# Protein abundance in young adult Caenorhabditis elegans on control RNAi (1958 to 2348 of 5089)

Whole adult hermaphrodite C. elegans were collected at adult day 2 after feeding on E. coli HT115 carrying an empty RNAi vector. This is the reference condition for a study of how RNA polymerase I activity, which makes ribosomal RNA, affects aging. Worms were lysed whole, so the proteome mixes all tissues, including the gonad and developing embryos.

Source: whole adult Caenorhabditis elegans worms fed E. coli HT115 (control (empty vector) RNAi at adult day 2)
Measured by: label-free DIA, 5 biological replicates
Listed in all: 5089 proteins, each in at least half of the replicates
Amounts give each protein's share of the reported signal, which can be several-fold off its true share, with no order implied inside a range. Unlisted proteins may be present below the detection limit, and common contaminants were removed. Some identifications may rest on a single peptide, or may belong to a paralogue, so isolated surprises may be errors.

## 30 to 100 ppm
2O16, 2O16
aagr-1, Acid Alpha Glucosidase Relate
abtm-1, ABC Transporter, Mitochondrial
abts-1, Anion exchange protein
acox-1.2, Acyl-coenzyme A oxidase acox-1.2
acox-1.5, Probable acyl-coenzyme A oxidase acox-1.5
agt-1, AlkylGuanine DNA alkylTransferase
akt-1, Serine/threonine-protein kinase akt-1
alg-1, Protein argonaute
ama-1, DNA-directed RNA polymerase II subunit RPB1
apg-1, AdaPtin, Gamma chain (Clathrin associated complex)
B0222.5, BPTI/Kunitz inhibitor domain-containing protein
B0395.3, Choline/carnitine acyltransferase domain-containing protein
bas-1, Biogenic Amine Synthesis related
BE0003N10.1, polyribonucleotide nucleotidyltransferase
bud-31, Protein BUD31 homolog
C01F1.3, dTDP-D-glucose 4,6-dehydratase
C04H5.1, Multifunctional methyltransferase subunit TRM112-like protein
C10C5.4, Aminoacylase-1
C12D12.1, IgGFc_binding domain-containing protein
C24D10.6, CHCH domain-containing protein
C25H3.7, GST_C_6 domain-containing protein
C26B9.5, Serine protease K12H4.7
C33A12.4, TFIP11
C33H5.8, RNA polymerase II-associated protein 3
C35D10.5, Ubiquinol-cytochrome c chaperone domain-containing protein
C35D10.6, NADP-dependent oxidoreductase domain-containing protein
C39B5.5, Cystatin
C39E9.8, DUF19 domain-containing protein
C43E11.9, 60S ribosome subunit biogenesis protein NIP7 homolog
C45G9.5, Uncharacterized protein C45G9.5
C49A9.9, FHA domain-containing protein
C49C8.5, Fibrinogen C-terminal domain-containing protein
C50F4.16, Uridine diphosphate glucose pyrophosphatase NUDT14
C52B11.5, NF-kappa-B inhibitor-interacting Ras-like protein 1
C52B9.4, GOST seven transmembrane domain-containing protein
C53D6.4, Thioredoxin domain-containing protein
C53D6.7, Galectin
cah-3, Putative carbonic anhydrase 3
cah-5, Putative carbonic anhydrase 5
ccf-1, CCR4-NOT transcription complex subunit 7
CD4.3, Small ribosomal subunit protein uS10 domain-containing protein
CELE_D2013.6, GRAM domain-containing protein
CELE_D2030.3, Fanconi anemia group I protein
CELE_E01A2.1, GCS light chain
CELE_F07A11.5, Ribokinase
CELE_F11C1.5, VWFA domain-containing protein
CELE_F13G11.3, Uterine Lumin Expressed/locailized
CELE_F13H8.3, Inosine/uridine-preferring nucleoside hydrolase domain-containing protein
CELE_F15B9.6, Uncharacterized protein
CELE_F17A9.5, NADH:flavin oxidoreductase/NADH oxidase N-terminal domain-containing protein
CELE_F22B8.7, MOSC domain-containing protein
CELE_F27C1.2, Copper transport protein
CELE_F28C6.8, Phosphatidylglycerophosphatase and protein-tyrosine phosphatase 1
CELE_F32D8.12, D-lactate dehydrogenase (cytochrome)
CELE_F35E12.10, CUB-like domain-containing protein
CELE_F38B6.4, Trifunctional purine biosynthetic protein adenosine-3
CELE_F39H12.3, RIIa domain-containing protein
CELE_F40F12.7, histone acetyltransferase
CELE_F42A10.7, MD-2-related lipid-recognition domain-containing protein
CELE_F49C12.7, CHK kinase-like domain-containing protein
CELE_F52E4.5, Fucose-specific lectin
CELE_F53F1.3, NADP-dependent oxidoreductase domain-containing protein
CELE_F54D5.4, DUF19 domain-containing protein
CELE_F55F10.1, Midasin
CELE_F56A11.5, MOSC domain-containing protein
CELE_F58B3.4, NUC153 domain-containing protein
CELE_H24K24.4, tRNA (uracil(54)-C(5))-methyltransferase
CELE_JC8.2, WD_REPEATS_REGION domain-containing protein
CELE_K01C8.1, L-serine deaminase
CELE_K01D12.6, MItoGuArdin homolog
CELE_K07A1.17, Uncharacterized protein
CELE_K07C11.3, NTR domain-containing protein
CELE_K08E4.6, GOLD domain-containing protein
CELE_K08F4.3, Translocon-associated protein subunit beta
CELE_K11B4.1, Ig-like domain-containing protein
CELE_K11D12.13, BPTI/Kunitz inhibitor domain-containing protein
CELE_M01G5.3, Transmembrane protein 120 homolog
CELE_M03F8.3, Pre-mRNA-splicing factor Syf1/CRNKL1-like C-terminal HAT-repeats domain-containing protein
CELE_M04B2.4, FAD-dependent oxidoreductase domain-containing protein 1
CELE_M106.3, Prostaglandin reductase 2
CELE_R102.2, DUF4440 domain-containing protein
CELE_R10H10.3, CUB domain-containing protein
CELE_R119.3, DeHydrogenases, Short chain
CELE_R31.2, Ubiquitin-like domain-containing protein
CELE_R53.5, Peroxiredoxin-like 2A
CELE_T01B7.5, Sas10 C-terminal domain-containing protein
CELE_T02H6.1, WD_REPEATS_REGION domain-containing protein
CELE_T04B8.5, Solute carrier family 12 member 9
CELE_T04F8.8, Translation initiation factor IF-2
CELE_T05A7.1, Uncharacterized protein
CELE_T06E6.1, WD repeat-containing protein 74
CELE_T08B1.1, Major facilitator superfamily (MFS) profile domain-containing protein
CELE_T09A5.15, Small integral membrane protein 26
CELE_T10B5.8, NADH:flavin oxidoreductase/NADH oxidase N-terminal domain-containing protein
CELE_T13C2.6, EGF-like domain-containing protein
CELE_T14B4.2, 28S ribosomal protein S18c, mitochondrial
CELE_T20F5.6, RING-type domain-containing protein
CELE_T24H7.3, GSKIP domain-containing protein
CELE_W02H5.8, Triokinase/FMN cyclase
CELE_W04B5.3, Galectin
CELE_W05F2.3, Transmembrane protein
CELE_W05H9.1, Lysosome-Related Organelle protein
CELE_Y105C5A.8, DUF19 domain-containing protein
CELE_Y18H1A.4, Histidine phosphatase family protein
CELE_Y34B4A.9, DUF19 domain-containing protein
CELE_Y38C1AA.14, Cytochrome Oxidase Assembly subunits
CELE_Y38F1A.1, Exocyst complex component Sec10
CELE_Y39A1A.3, Sjogren's syndrome/scleroderma autoantigen 1 (Autoantigen p27)
CELE_Y41C4A.11, LITAF domain-containing protein
CELE_Y43F8C.7, ER membrane protein complex subunit 10
CELE_Y45F10D.7, WD_REPEATS_REGION domain-containing protein
CELE_Y49F6B.2, Fcf2 pre-rRNA processing C-terminal domain-containing protein
CELE_Y49G5A.1, BPTI/Kunitz inhibitor domain-containing protein
CELE_Y51H4A.15, Pre-rRNA-processing protein TSR2 homolog
CELE_Y53C12A.3, Protein YIPF
CELE_Y55F3AM.3, RRM domain-containing protein
CELE_Y57G11B.5, DUF19 domain-containing protein
CELE_Y59E9AL.2, Nematode Specific Peptide family
CELE_Y73F8A.27, 2Fe-2S ferredoxin-type domain-containing protein
CELE_Y75B8A.7, U3 small nucleolar ribonucleoprotein protein MPP10
CELE_Y82E9BR.16, Major facilitator superfamily (MFS) profile domain-containing protein
CELE_Y87G2A.13, Lysosomal cobalamin transporter
CELE_ZC434.9, ShKT domain-containing protein
CELE_ZC449.5, Proteoglycan 4
CELE_ZK546.2, Disease resistance R13L4/SHOC-2-like LRR domain-containing protein
CELE_ZK792.5, Nucleolar protein 9
CELE_ZK899.2, Acyltransferase 3 domain-containing protein
CELE_ZK973.9, SS18 N-terminal domain-containing protein
cept-2, Choline/EthanolaminePhosphoTransferase
cgp-1, GTP-binding protein cgp-1
ckb-2, Choline kinase B2
clec-150, C-type LECtin
clec-50, C-type LECtin
clec-83, C-type LECtin
cni-1, Protein cornichon homolog 1
col-138, COLlagen
col-143, COLlagen
coq-3, COenzyme Q (Ubiquinone) biosynthesis
coq-8, Atypical kinase coq-8, mitochondrial
crn-1, Flap endonuclease 1
csn-2, COP9 signalosome complex subunit 2
csn-3, COP9 signalosome complex subunit 3
csn-4, COP9 signalosome complex subunit 4
csn-5, COP9 signalosome complex subunit 5
csn-6, COP9 signalosome complex subunit 6
cul-3, Cullin-3
cyn-13, Peptidyl-prolyl cis-trans isomerase E
cyn-15, CYclophyliN
cysl-4, Cysteine synthase
D2005.3, Uncharacterized protein D2005.3
D2023.4, Thialysine N-epsilon-acetyltransferase
dab-1, DAB (Drosophila disabled) homolog
ddb-1, DNA damage-binding protein 1
ddo-3, D-aspartate oxidase 3
dhs-1, DeHydrogenases, Short chain
dhs-18, DeHydrogenases, Short chain
dhs-22, DeHydrogenases, Short chain
dis-3, Probable exosome complex exonuclease RRP44
disl-2, DIS3-like exonuclease 2
dnc-1, DyNactin Complex component
dpf-3, Dipeptidyl Peptidase Four (IV) family
dut-1, DeoxyUTPase
dyci-1, DYnein Chain, light Intermediate
dylt-1, DYnein Light chain (Tctex type)
dyrb-1, DYnein light chain (RoadBlock type)
eat-3, Dynamin-like GTPase OPA1, mitochondrial
egl-30, Guanine nucleotide-binding protein subunit alpha
eif-1, Eukaryotic Initiation Factor
eif-2Bgamma, Translation initiation factor eIF2B subunit gamma
elo-2, Long chain fatty acid elongase 2
elpc-3, Elongator complex protein 3
emc-1, EMC Endoplasmic Membrane protein Complex (Yeast EMC) homolog
emc-2, EMC Endoplasmic Membrane protein Complex (Yeast EMC) homolog
emg-1, Ribosomal RNA small subunit methyltransferase nep-1
ensa-1, ENdoSulfine Alpha
erp-1, Endophilin-Related Protein
erp-44.2, Endoplasmic reticulum resident protein 44.2
exc-4, Chloride intracellular channel exc-4
F09G8.7, Uncharacterized protein F09G8.7
F23B12.7, Uncharacterized protein F23B12.7
F36G3.2, Uncharacterized protein F36G3.2
F40F8.1, UMP-CMP kinase 2
F42H10.3, LIM and SH3 domain protein F42H10.3
F55F8.3, Periodic tryptophan protein 2 homolog
F56F10.1, Putative serine protease F56F10.1
faah-1, Fatty acid amide hydrolase 1
faah-3, Fatty Acid Amide Hydrolase homolog
fars-2, Mitochondrial phenylalanyl-tRNA synthetase
fat-6, Delta(9)-fatty-acid desaturase fat-6
folt-2, Folate-like transporter 2
fut-3, Alpha-(1,3)-fucosyltransferase fut-3
fzo-1, Transmembrane GTPase fzo-1
gck-3, Germinal center kinase 3
gcp-2.1, Glutamate carboxypeptidase 2 homolog
gcs-1, Glutamate--cysteine ligase
gei-15, GEX Interacting protein
ger-1, GDP-L-fucose synthase
ggtb-1, Probable geranylgeranyl transferase type-2 subunit beta
gln-6, GLutamiNe synthetase (Glutamate-ammonia ligase)
gpx-5, Glutathione peroxidase
gsa-1, G protein, Subunit Alpha
gsp-1, Serine/threonine-protein phosphatase PP1-alpha
gst-13, Glutathione S-Transferase
gst-38, Glutathione S-Transferase
gst-4, Glutathione S-transferase 4
gsto-1, Glutathione transferase omega-1
guk-1, GUanylate Kinase
gyg-2, GlYcoGenin like
hat-1, Histone AcetylTransferase
hcp-1, HoloCentric chromosome binding Protein
hgrs-1, Hepatocyte Growth factor-Regulated TK Substrate (HRS) family
hil-2, Histone H1.2
hil-4, Histone H1.4
hipr-1, Huntington interacting protein related 1
his-24, Histone 24
hmg-4, FACT complex subunit SSRP1-A
hpo-27, Maestro heat-like repeat-containing protein family member 1 homolog
hum-8, Heavy chain, Unconventional Myosin
hxk-3, Phosphotransferase
ifet-1, Translational repressor ifet-1
imb-2, IMportin Beta family
inx-13, Innexin
inx-15, Innexin
ipla-5, Intracelllar PhosphoLipase A family
isw-1, Chromatin-remodeling complex ATPase chain isw-1
kin-1, cAMP-dependent protein kinase catalytic subunit
let-630, Small ribosomal subunit protein mS39
lin-41, Protein lin-41
lmd-3, LysM Domain (Peptidoglycan binding) protein
lmtr-2, Ragulator complex protein LAMTOR2 homolog
lsm-7, LSM Sm-like protein
mac-1, Protein mac-1
mans-2, Mannosyl-oligosaccharide 1,2-alpha-mannosidase mans-2
mboa-6, Lysophospholipid acyltransferase 5
mec-7, Tubulin beta-1 chain
mex-6, Zinc finger protein mex-6
mlp-1, MLP/CRP family (Muscle LIM Protein/Cysteine-rich Protein)
mma-1, Leucine-rich PPR motif-containing protein, mitochondrial
mmaa-1, Methylmalonic aciduria type A homolog, mitochondrial
mmab-1, MethylMalonic Aciduria type B homolog
mpdu-1, Mannose-P-dolichol utilization defect 1 protein homolog
mpst-1, Putative thiosulfate sulfurtransferase mpst-1
mre-11, Double-strand break repair protein mre-11
mrp-4, Multidrug resistance-associated protein 1
mrpl-13, Mitochondrial Ribosomal Protein, Large
mrpl-24, Large ribosomal subunit protein uL24m
mrpl-34, Mitochondrial Ribosomal Protein, Large
mrpl-40, Mitochondrial Ribosomal Protein, Large
mrpl-41, Large ribosomal subunit protein mL41
mrpl-46, Mitochondrial Ribosomal Protein, Large
mrpl-49, Large ribosomal subunit protein mL49
mrpl-54, Mitochondrial Ribosomal Protein, Large
mrpl-9, Mitochondrial Ribosomal Protein, Large
mrps-18a, Mitochondrial Ribosomal Protein, Small
mrps-9, Small ribosomal subunit protein uS9m
msra-1, Methionine Sulfoxide Reductase A
mtr-4, mRNA transport homolog 4
mvk-1, MeValonate Kinase
nath-10, RNA cytidine acetyltransferase
ncl-1, B-box type zinc finger protein ncl-1
ndc-80, Kinetochore protein ndc-80
nepr-1, Nuclear envelope phosphatase-regulatory subunit 1 homolog
nex-2, Annexin
nid-1, NIDogen (Basement membrane protein)
nlp-47, Neuropeptide-Like Protein
npp-11, Nuclear Pore complex Protein
npp-22, Nucleoporin ndc-1
npp-23, Nuclear Pore complex Protein
npp-24, Protein npp-24
npp-3, Nuclear Pore complex Protein
npp-4, Nuclear Pore complex Protein
npp-5, Nuclear pore complex protein 5
npp-6, Nuclear Pore complex Protein
nstp-5, Nucleotide Sugar TransPorter family
ntl-3, NOT-Like (Yeast CCR4/NOT complex component)
nucb-1, NUCleoBindin homolog
odr-4, Odorant response abnormal protein 4
oma-1, CCCH-type zinc finger protein oma-1
pas-2, Proteasome subunit alpha type-2
pbo-1, EF-hand domain-containing protein
pcyt-1, Putative choline-phosphate cytidylyltransferase
perm-3, PERMeable eggshell
pfas-1, Probable phosphoribosylformylglycinamidine synthase
pges-2, ProstaGlandin E Synthase homolog
pkc-3, Protein kinase C-like 3
pmp-5, Peroxisomal Membrane Protein related
ppk-2, PIP Kinase
pptr-2, Protein Phosphatase 2A (Two A) Regulatory subunit
pqn-83, Prion-like-(Q/N-rich)-domain-bearing protein
pqn-87, Prion-like-(Q/N-rich)-domain-bearing protein
pro-2, Nucleolar complex protein 2 homolog
pro-3, Protein SDA1 homolog
prp-6, Yeast PRP (Splicing factor) related
puf-3, PUF (Pumilio/FBF) domain-containing
pycr-4, Putative pyrroline-5-carboxylate reductase 4
pyk-2, Pyruvate kinase
rab-8, RAB family
rad-8, Reticulon-4-interacting protein 1, mitochondrial
rae-1, mRNA export factor rae-1
ras-2, GTP binding protein
rbbp-5, Retinoblastoma-binding protein homolog 5
rde-4, RNA interference promoting factor
rep-1, Rab proteins geranylgeranyltransferase component A 1
rme-8, Endocytosis protein RME-8
rnst-2, Ribonuclease T2 protein rnst-2
rpa-2, Replication Protein A homolog
rpac-19, Probable DNA-directed RNA polymerases I and III subunit RPAC2
rpb-2, DNA-directed RNA polymerase II subunit RPB2
rpb-5, DNA-directed RNA polymerases I, II, and III subunit RPABC1
rpb-9, DNA-directed RNA polymerase II subunit rpb-9
rpc-1, DNA-directed RNA polymerase subunit
rpoa-1, DNA-directed RNA polymerase subunit
rpoa-49, RNA POlymerase I (A) subunit
rps-27A, Ubiquitin-like protein 1-ribosomal protein eS31 fusion protein
rsp-8, SR Protein (Splicing factor)
rsr-2, SRRM2 protein homolog rsr-2
rsu-1, Ras SUppressor homolog
sahd-1, Deoxynucleoside triphosphate triphosphohydrolase sahd-1
sao-1, Suppressor of aph-1
scc-3, Cohesin subunit scc-3
sco-1, SCO (Yeast Suppressor of Cytochrome Oxidase deficiency) homolog
scpl-4, Mitochondrial import inner membrane translocase subunit TIM50
sec-12, Yeast SEC homolog
sel-1, S5 DRBM domain-containing protein
skpo-3, ShK domain and PerOxidase domain containing protein
smg-2, Regulator of nonsense transcripts 1
snb-1, Synaptobrevin-1
sph-1, SynaptoPHysin
spn-4, PIP-1
spr-2, Suppressor of presenilin-2
spt-5, Transcription elongation factor SPT5
stdh-1, Putative steroid dehydrogenase 1
suox-1, SUlfite OXidase
swsn-4, SWI/SNF chromatin remodeling complex core catalytic subunit swsn-4
swsn-6, SWI/SNF nucleosome remodeling complex component
T09A5.5, Uncharacterized protein T09A5.5
T16G12.1, Putative aminopeptidase-2
T26C12.1, 2-hydroxyacyl-CoA lyase 2
T27F2.1, Uncharacterized protein T27F2.1
taco-1, Translational Activator of Cytochrome c Oxidase
tag-231, 3'(2'),5'-bisphosphate nucleotidase 1
tag-335, Mannose-1-phosphate guanylyltransferase catalytic subunit beta
tbc-14, TBC (Tre-2/Bub2/Cdc16) domain family
tbg-1, Tubulin gamma chain
tfg-1, Protein tfg-1
tin-10, Mitochondrial import inner membrane translocase subunit Tim10
tni-4, Troponin I 4
tnt-4, TropoNin T
toe-1, HEAT repeat-containing protein 1 homolog
tpxl-1, TPX2 (Targeting Protein for Xenopus Klp2)-Like
trpp-6, TRansport Protein Particle
tsg-101, Tumor Susceptibility Gene homolog
ttr-25, TransThyretin-Related family domain
ttr-35, TransThyretin-Related family domain
ttr-36, TransThyretin-Related family domain
ttr-5, Transthyretin-like protein 5
ubc-14, UBiquitin Conjugating enzyme
ubc-7, Probable ubiquitin-conjugating enzyme E2 7
ubh-2, Ubiquitin carboxyl-terminal hydrolase
ubr-5, UBR E3 ubiquitin ligase homolog
ubxn-1, UBX domain-containing protein 1
ubxn-3, UBX domain-containing protein 3
ubxn-6, UBX domain-containing protein 6
ufd-1, Ubiquitin fusion degradation protein 1 homolog
ugt-29, UDP-GlucuronosylTransferase
ugt-46, Putative UDP-glucuronosyltransferase ugt-46
unc-112, Protein unc-112
uso-1, USO1 (Yeast transport protein) homolog
usp-39, Ubiquitin Specific Protease
vha-20, Vacuolar H ATPase
vps-22, Related to yeast Vacuolar Protein Sorting factor
vps-29, Vacuolar protein sorting-associated protein 29
vps-32.1, Related to yeast Vacuolar Protein Sorting factor
vti-1, VTI (Vesicle Transport through t-SNARE Interaction) homolog
W09C3.4, Probable DNA-directed RNA polymerase III subunit RPC6
wdr-12, Ribosome biogenesis protein WDR12 homolog
wrk-1, Wrapper/Rega-1/Klingon homolog
xpo-3, EXPOrtin (Nuclear export receptor)
xrn-2, 5'-3' exoribonuclease 2 homolog
Y37E11AM.3, 3-dehydrosphinganine reductase
Y43F8C.13, Nucleoside hydrolase
Y45F10C.4, UPF0375 protein Y45F10C.4
Y48B6A.1, Ribosome biogenesis protein BOP1 homolog
Y52B11A.8, Phospholipase A2-like protein Y52B11A.8
Y54E10BR.4, RNA-binding protein NOB1
Y67D2.5, N-acetyltransferase 9-like protein
Y71F9B.2, Phosphatidate cytidylyltransferase, mitochondrial
ZK1073.1, Uncharacterized protein ZK1073.1
ZK1098.4, Translation initiation factor eIF2B subunit alpha
ZK1127.4, Protein BCCIP homolog